GAA (Lysosomal alpha-glucosidase) in Homo sapiens (entries 1 to 266 of 1066)

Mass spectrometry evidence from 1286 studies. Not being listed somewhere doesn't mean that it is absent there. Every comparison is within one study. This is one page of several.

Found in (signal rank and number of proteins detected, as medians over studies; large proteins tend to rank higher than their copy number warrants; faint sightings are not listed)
* iPSC-derived microglia: rank 120 of 4800 (4 studies, 47 to 350)
* urine: rank 62 of 700 (16 studies, middle half 46 to 78)
* cultured adipocytes: rank 200 of 6000 (1 study)
* intermediate monocytes: rank 170 of 4100 (1 study)
* ReN-derived astrocytes: rank 160 of 2300 (1 study)
* synovial fibroblasts: rank 230 of 4100 (2 studies, 200 to 260)
* HepAD38 cells: rank 250 of 4400 (1 study)
* 3D intestinal model: rank 120 of 1100 (1 study)
* iPSC-derived retinal pigment epithelium: rank 340 of 7600 (1 study)
* choroid plexus organoids: rank 320 of 6300 (1 study)
* pancreatic β-like cell spheroids: rank 200 of 2400 (1 study)
* feces: rank 110 of 610 (1 study)
* iPSC-derived astrocytes: rank 370 of 6800 (4 studies, 180 to 420)
* skin tumor: rank 270 of 3500 (2 studies, 200 to 330)
* hepatocyte-like cells: rank 260 of 3300 (1 study)
* monocyte-derived mature dendritic cells (Homo sapiens with Human alphaherpesvirus 1): rank 300 of 3900 (1 study)
* NCI-H292 cells: rank 220 of 2000 (1 study)
* monocyte-derived mature dendritic cells (Homo sapiens with Human alphaherpesvirus 2): rank 300 of 3900 (1 study)
* stem cell-derived islets: rank 340 of 4700 (1 study)
* myospheres: rank 250 of 2500 (1 study)
* monocyte-derived macrophages: rank 320 of 3900 (10 studies, middle half 240 to 440)
* tumor-associated macrophages: rank 350 of 4700 (2 studies, 260 to 440)
* induced hepatocytes: rank 410 of 5900 (1 study)
* lentoid bodies: rank 510 of 8700 (1 study)
* iPSC-derived macrophages: rank 370 of 4500 (4 studies, 220 to 440)
* pancreatic neuroendocrine neoplasm: rank 460 of 7000 (1 study)
* prostate cancer organoids: rank 470 of 7100 (1 study)
* SaOS-2 cells: rank 420 of 5400 (2 studies, 98 to 740)
* valve interstitial cells: rank 500 of 7600 (1 study)
* retinal pigment epithelium: rank 480 of 7100 (1 study)
* prostate: rank 290 of 2500 (4 studies, 190 to 360)
* articular chondrocytes: rank 370 of 4000 (2 studies, 290 to 440)
* 3D intestinal model (Homo sapiens with Entamoeba histolytica): rank 210 of 1200 (1 study)
* hepatic progenitor cells: rank 340 of 3400 (1 study)
* brainstem organoids: rank 340 of 3000 (1 study)
* liver metastasis: rank 520 of 7000 (1 study)
* endometrium: rank 390 of 4000 (1 study)
* differentiated neurons: rank 360 of 3200 (1 study)
* iPSC-derived neurons: rank 540 of 6900 (5 studies, 510 to 860)
* pancreatic cancer cell lines: rank 380 of 3500 (1 study)
* paraganglioma: rank 380 of 3500 (1 study)
* MCF7-TR cells: rank 370 of 3100 (1 study)
* endothelial colony forming cells: rank 620 of 8300 (1 study)
* astrocytes (Homo sapiens with Human immunodeficiency virus 1 with Severe acute respiratory syndrome coronavirus 2): rank 510 of 5600 (1 study)
* semen: rank 250 of 1300 (2 studies, 120 to 370)
* DKFZ-BT66 cells: rank 540 of 5700 (1 study)
* cardiac endothelial cells: rank 650 of 8400 (1 study)
* liver endothelial cells: rank 650 of 8400 (1 study)
* monocytes (Homo sapiens with Zika virus): rank 390 of 2800 (1 study)
* monocyte-derived mature dendritic cells: rank 450 of 3900 (1 study)
* lens capsule: rank 190 of 680 (2 studies, 170 to 210)
* sweat: rank 230 of 920 (2 studies, 220 to 230)
* TT cells: rank 670 of 8100 (1 study)
* lung endothelial cells: rank 690 of 8500 (1 study)
* bone marrow mesenchymal stromal cells: rank 520 of 4800 (2 studies, 370 to 670)
* circulating osteoprogenitor cells: rank 400 of 2900 (1 study)
* cortex-derived Silk-Ovarioids: rank 180 of 580 (1 study)
* medulla-derived Silk-Ovarioids: rank 180 of 580 (1 study)
* macrophages: rank 470 of 3600 (2 studies, 280 to 650)
* pancreatic islets: rank 500 of 4100 (4 studies, 37 to 780)
* patient-derived tumoroids: rank 640 of 6600 (1 study)
* placenta: rank 320 of 1600 (3 studies, 260 to 400)
* skeletal muscle myotubes: rank 460 of 3400 (2 studies, 430 to 490)
* thyroid gland: rank 500 of 4000 (3 studies, 250 to 520)
* blood outgrowth endothelial cells: rank 730 of 8300 (1 study)
* brown adipocytes: rank 450 of 3100 (1 study)
* prostate cancer cells: rank 770 of 8400 (2 studies, 740 to 800)
* astrocytes (Homo sapiens with Severe acute respiratory syndrome coronavirus 2): rank 640 of 5600 (1 study)
* iPSC-derived endothelial cells: rank 700 of 6700 (1 study)
* cytotrophoblast progenitor cells: rank 470 of 2900 (1 study)
* breast tumor: rank 500 of 3200 (9 studies, middle half 480 to 590)
* adrenal gland: rank 700 of 6300 (3 studies, 310 to 790)
* hESC-derived organoids: rank 750 of 7200 (1 study)
* pancreas: rank 450 of 2600 (7 studies, 190 to 790)
* seminal plasma: rank 250 of 780 (1 study)
* Tig120 fibroblasts: rank 530 of 3500 (1 study)
* lung adenocarcinoma cells: rank 680 of 5600 (3 studies, 460 to 840)
* HepaRG cells: rank 430 of 2200 (3 studies, 200 to 540)
* ovarian tumor: rank 780 of 7300 (3 studies, 730 to 840)
* iPSC-derived neural cells: rank 840 of 8300 (1 study)
* kidney endothelial cells: rank 850 of 8500 (1 study)
* cartilage chondrocytes: rank 510 of 3100 (1 study)
* nasal epithelium ALI culture: rank 620 of 4300 (1 study)
* ovarian carcinoma: rank 630 of 4400 (1 study)
* cardiac organoids: rank 690 of 5200 (2 studies, 550 to 820)
* T47D cells: rank 660 of 4800 (7 studies, 480 to 2700)
* NCI-H660 cells: rank 920 of 9500 (1 study)
* bone marrow stromal cells: rank 510 of 2800 (2 studies, 280 to 730)
* PEO1 cells: rank 770 of 6300 (1 study)
* AML blasts: rank 740 of 5800 (2 studies, 520 to 970)
* lung tumor: rank 680 of 4700 (5 studies, 400 to 1500)
* liver: rank 680 of 4700 (21 studies, middle half 560 to 820)
* intestinal organoid monolayers (Homo sapiens with microbial community): rank 790 of 6300 (1 study)
* coronary artery smooth muscle cells: rank 600 of 3600 (2 studies, 580 to 630)
* mature monocyte-derived dendritic cells (Homo sapiens with human herpesvirus 1): rank 620 of 3800 (1 study)
* monocytes: rank 550 of 2900 (4 studies, 420 to 720)
* kidney tubulointerstitium: rank 840 of 6800 (1 study)
* mammary xenograft tumor (Homo sapiens with Mus musculus): rank 930 of 8100 (1 study)
* epithelium overlying fibroblastic foci: rank 520 of 2500 (1 study)
* nasal epithelium ALI culture (Homo sapiens with Severe acute respiratory syndrome coronavirus 2): rank 680 of 4300 (1 study)
* KYSE-270 cells: rank 940 of 8300 (1 study)
* C3A cells: rank 620 of 3400 (1 study)
* hepatocytes: rank 630 of 3500 (7 studies, 500 to 1200)
* mature monocyte-derived dendritic cells (Homo sapiens with human herpesvirus 2): rank 660 of 3800 (1 study)
* LGG275 astrocytoma cells: rank 790 of 5300 (1 study)
* mature monocyte-derived dendritic cells: rank 670 of 3800 (1 study)
* peripheral blood AML blasts: rank 810 of 5500 (1 study)
* pancreatic tumor: rank 780 of 5100 (4 studies, 600 to 1000)
* pancreatic duct-like organoids: rank 790 of 5200 (2 studies, 410 to 1200)
* cerebral organoids: rank 840 of 5700 (8 studies, middle half 590 to 1000)
* cortical organoids: rank 780 of 4900 (4 studies, 570 to 1000)
* uterine fluid: rank 550 of 2400 (1 study)
* placental villi (Homo sapiens with Zika virus): rank 650 of 3200 (1 study)
* iPSC-derived podocytes: rank 670 of 3400 (1 study)
* PC-3 cells: rank 880 of 5800 (10 studies, middle half 770 to 1200)
* midbrain organoids: rank 760 of 4400 (2 studies, 740 to 790)
* exocrine pancreas: rank 880 of 5800 (2 studies, 820 to 950)
* QH cells: rank 690 of 3500 (1 study)
* medulloblastoma: rank 1000 of 7700 (2 studies, 920 to 1100)
* bronchoalveolar lavage fluid: rank 510 of 1900 (4 studies, 230 to 690)
* H4 cells: rank 840 of 5100 (1 study)
* aqueous humor: rank 390 of 1100 (3 studies, 380 to 540)
* LP-1 cells: rank 1100 of 8100 (1 study)
* limbal epithelial stem cells: rank 760 of 4100 (1 study)
* THP-1 macrophages: rank 740 of 3900 (10 studies, middle half 440 to 1200)
* Hep3B2.1-7 cells: rank 970 of 6600 (1 study)
* urinary bladder: rank 810 of 4600 (1 study)
* microglia: rank 1000 of 7200 (1 study)
* ARPE-19 cells: rank 970 of 6600 (2 studies, 880 to 1100)
* jejunal enteroids: rank 990 of 6700 (1 study)
* Kasumi-1 cells: rank 810 of 4500 (3 studies, 490 to 1300)
* vitreous humor: rank 310 of 650 (2 studies, 230 to 390)
* monocyte-derived dendritic cells: rank 560 of 2100 (1 study)
* induced neurons: rank 930 of 5900 (5 studies, 620 to 1600)
* chorionic villi: rank 420 of 1100 (2 studies, 410 to 430)
* placental villi: rank 710 of 3200 (1 study)
* HUVEC: rank 1000 of 6500 (5 studies, 650 to 1700)
* THP-1 cells: rank 830 of 4400 (19 studies, middle half 620 to 1400)
* peripheral blood leukemia cells: rank 940 of 5600 (3 studies, 860 to 1100)
* oral squamous cell carcinoma tissue: rank 520 of 1700 (1 study)
* dermal fibroblasts: rank 920 of 5300 (10 studies, middle half 720 to 1300)
* prostate tumor orthograft (Homo sapiens with Mus musculus): rank 690 of 3000 (1 study)
* brain endothelial cells: rank 1200 of 8500 (1 study)
* DKFZ-BT40 cells: rank 960 of 5600 (1 study)
* medulloblastoma tumor: rank 1200 of 8300 (1 study)
* HD-MB03 cells: rank 840 of 4300 (2 studies, 400 to 1300)
* low-grade serous ovarian carcinoma cell lines: rank 950 of 5500 (1 study)
* adrenal medulla: rank 640 of 2400 (1 study)
* 22Rv1 cells: rank 930 of 5100 (8 studies, middle half 690 to 1400)
* Calu-3 cells: rank 1100 of 7400 (2 studies, 1000 to 1200)
* bile: rank 590 of 2000 (2 studies, 500 to 670)
* metastatic tumor: rank 600 of 2100 (1 study)
* LNCaP cells: rank 920 of 5000 (8 studies, middle half 830 to 1000)
* MRC-5 cells: rank 790 of 3600 (2 studies, 600 to 980)
* thyroid: rank 580 of 1900 (3 studies, 160 to 830)
* CHP-212 cells: rank 580 of 1900 (1 study)
* primary hepatocytes: rank 930 of 4900 (3 studies, 700 to 1100)
* lung alveoli: rank 550 of 1700 (1 study)
* melanoma: rank 1100 of 7300 (3 studies, 820 to 1700)
* hepatic stellate cells: rank 1100 of 6400 (1 study)
* iPSC-derived midbrain dopaminergic neurons: rank 1100 of 6800 (2 studies, 390 to 1800)
* lung: rank 780 of 3400 (9 studies, middle half 740 to 850)
* carotid atherosclerotic plaque: rank 760 of 3000 (2 studies, 730 to 790)
* rectal cancer: rank 880 of 4000 (1 study)
* proximal tubular epithelial cells: rank 1100 of 6400 (1 study)
* NB1 cells: rank 1300 of 8300 (2 studies, 1000 to 1500)
* testis: rank 870 of 3900 (2 studies, 610 to 1100)
* H292 cells: rank 570 of 1700 (1 study)
* HepG2 cells: rank 1100 of 6000 (20 studies, middle half 780 to 1400)
* mitral valve: rank 770 of 3000 (1 study)
* sputum: rank 530 of 1400 (4 studies, 300 to 1500)
* MCF7 and T47D cells: rank 1200 of 7400 (1 study)
* podocytes: rank 700 of 2400 (1 study)
* MRC-5 cells (Homo sapiens with Simian adenovirus Y25 with Severe acute respiratory syndrome coronavirus 2): rank 1100 of 5900 (1 study)
* OCI-AML3 cells: rank 950 of 4300 (3 studies, 620 to 1700)
* cholangiocytes: rank 1200 of 7500 (1 study)
* A-498 cells: rank 1200 of 7400 (1 study)
* aortic endothelial cells: rank 1100 of 6100 (2 studies, 1100 to 1200)
* colon organoids: rank 840 of 3300 (3 studies, 820 to 3200)
* heart left ventricle: rank 960 of 4300 (4 studies, 660 to 1300)
* articular cartilage: rank 910 of 3800 (2 studies, 290 to 1500)
* Calu-3 cells (Homo sapiens with Severe acute respiratory syndrome coronavirus 2): rank 1300 of 7400 (4 studies, 920 to 1600)
* sonicate fluid: rank 770 of 2700 (1 study)
* exocrine pancreas parenchyma: rank 730 of 2500 (1 study)
* kidney tubular epithelial cells: rank 1400 of 9200 (1 study)
* spleen: rank 850 of 3200 (1 study)
* cardiac microtissue: rank 860 of 3300 (1 study)
* 3D bone model: rank 870 of 3300 (1 study)
* vertebral bone marrow: rank 420 of 760 (1 study)
* kidney organoids: rank 940 of 3800 (2 studies, 750 to 1100)
* astrocytes: rank 1000 of 4800 (2 studies, 590 to 1500)
* PeTa cells: rank 920 of 3700 (1 study)
* testicular peritubular cells: rank 770 of 2600 (2 studies, 680 to 850)
* RH36 cells: rank 990 of 4300 (1 study)
* air-liquid interface bronchial epithelial cultures (Homo sapiens with Rhinovirus C): rank 670 of 1900 (1 study)
* dental pulp stem cells: rank 1000 of 4400 (1 study)
* left ventricle myocardium: rank 800 of 2700 (2 studies, 740 to 870)
* saliva: rank 460 of 900 (2 studies, 260 to 660)
* iPSC-derived cortical neurons: rank 1100 of 5500 (2 studies, 860 to 1400)
* intestine: rank 750 of 2400 (2 studies, 260 to 1200)
* MDA-MB-468 cells: rank 1200 of 5600 (5 studies, 760 to 1600)
* SK-N-SH cells (Homo sapiens with Severe acute respiratory syndrome coronavirus 2): rank 1100 of 4600 (1 study)
* kidney: rank 870 of 3100 (8 studies, middle half 760 to 960)
* adipose tissue mast cells: rank 850 of 3000 (1 study)
* aortic valve: rank 970 of 3800 (1 study)
* Capan-2 cells: rank 940 of 3600 (2 studies, 830 to 1000)
* 1411H cells: rank 720 of 2100 (1 study)
* placenta barrier model: rank 1300 of 7000 (1 study)
* carotid artery: rank 730 of 2200 (1 study)
* LS180 cells: rank 1700 of 11000 (1 study)
* OVCAR-3 cells: rank 1500 of 8700 (2 studies, 1200 to 1800)
* granulosa cells: rank 1000 of 4000 (4 studies, 510 to 1200)
* H1792 cells: rank 860 of 2900 (1 study)
* BE(2)-C cells: rank 1400 of 7400 (1 study)
* NCI-H2030 cells: rank 1200 of 5600 (2 studies, 360 to 2000)
* peripheral blood leukocytes: rank 1000 of 4100 (1 study)
* skeletal muscle organoids: rank 490 of 920 (1 study)
* OVSAHO cells: rank 1100 of 5000 (1 study)
* umbilical vein endothelial cells: rank 1000 of 4100 (6 studies, 680 to 2600)
* organotypic epidermis: rank 1300 of 6700 (1 study)
* jejunal mucosa: rank 1300 of 6400 (1 study)
* liver sinusoidal endothelial cells: rank 1400 of 6800 (1 study)
* MCF-7 cells: rank 1100 of 4700 (29 studies, middle half 840 to 1500)
* dermal interstitial fluid: rank 590 of 1300 (1 study)
* intrahepatic cholangiocarcinoma cell lines: rank 850 of 2700 (1 study)
* HFF-1 cells (Homo sapiens with Human betaherpesvirus 5): rank 1200 of 5100 (1 study)
* 2102Ep cells: rank 940 of 3200 (1 study)
* chorionic villus: rank 430 of 680 (1 study)
* KCNR cells: rank 1600 of 8700 (1 study)
* cancer-associated fibroblasts: rank 1400 of 6700 (2 studies, 570 to 2200)
* bile duct: rank 1100 of 4600 (1 study)
* high-grade glioma: rank 980 of 3500 (2 studies, 870 to 1100)
* subcutaneous adipose tissue: rank 1100 of 3900 (3 studies, 940 to 1900)
* lung microvascular endothelial cells: rank 1100 of 4600 (1 study)
* neural stem cell spheroids: rank 870 of 2600 (1 study)
* NP/inner annulus fibrosus: rank 530 of 990 (1 study)
* iPSC-derived cardiomyocytes: rank 1100 of 4600 (8 studies, middle half 1100 to 1500)
* SK-N-SH cells: rank 970 of 3300 (1 study)
* skin fibroblasts: rank 1100 of 4400 (7 studies, 310 to 1900)
* amnion: rank 780 of 2100 (1 study)
* coronary artery endothelial cells: rank 1100 of 3900 (4 studies, 570 to 1200)
* LS174T cells: rank 1200 of 4700 (2 studies, 730 to 1600)
* metastatic pancreatic ductal adenocarcinoma tumor: rank 1400 of 7000 (1 study)
* melanoma tumor: rank 890 of 2700 (1 study)
* breast: rank 810 of 2300 (6 studies, 270 to 1200)
* myotubes: rank 860 of 2500 (3 studies, 680 to 910)
* iPSC-derived midbrain progenitor cells: rank 1400 of 6700 (1 study)
* Ewing sarcoma cells: rank 1500 of 7300 (1 study)
* UPMM2 cells: rank 930 of 3000 (1 study)
* trophectoderm stem cells: rank 940 of 3000 (1 study)
* left ventricle: rank 1200 of 5000 (5 studies, 1100 to 1600)
* iPSC-derived dopaminergic neurons: rank 1600 of 8800 (1 study)
* NT2 cells: rank 1300 of 6100 (2 studies, 1100 to 1600)
* UPMM3 cells: rank 980 of 3200 (1 study)
* OPM-2 cells: rank 1600 of 8100 (1 study)
* mature scar: rank 650 of 1400 (1 study)
* brainstem: rank 1100 of 4000 (1 study)
* hepatocyte spheroids: rank 980 of 3200 (3 studies, 770 to 1100)
* craniopharyngioma: rank 1000 of 3600 (1 study)
* pericytes: rank 1400 of 6500 (1 study)
* small airway: rank 900 of 2600 (1 study)
* amniotic fluid: rank 730 of 1700 (2 studies, 660 to 800)
* skin dermal-epidermal junction: rank 540 of 920 (1 study)
* white matter: rank 1300 of 5200 (2 studies, 1100 to 1500)
* tumor: rank 1400 of 6200 (1 study)
* right ventricle myocardium: rank 910 of 2600 (1 study)